Neurofibromin (NF1) in Bos taurus [A0AAA9TGB2]

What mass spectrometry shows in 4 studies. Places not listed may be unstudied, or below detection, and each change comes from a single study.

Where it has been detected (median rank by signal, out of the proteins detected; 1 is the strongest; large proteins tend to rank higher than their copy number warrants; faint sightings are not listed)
- arcuate nucleus	no. 1200 of 4300 (1 study)
- anterior pituitary	no. 2200 of 3800 (1 study)
- granulosa cells	no. 2400 of 4100 (1 study)
- kidney	no. 3600 of 5200 (1 study)